RENBP – N-acylglucosamine 2-epimerase in Felis catus

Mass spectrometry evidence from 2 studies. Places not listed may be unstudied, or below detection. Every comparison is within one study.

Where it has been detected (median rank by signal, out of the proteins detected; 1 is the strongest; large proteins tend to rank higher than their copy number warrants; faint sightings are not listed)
- renal cortex  #940 of 2600 (1 study)
- renal medulla  #1200 of 2400 (1 study)
- connective tissue  #1200 of 1800 (1 study)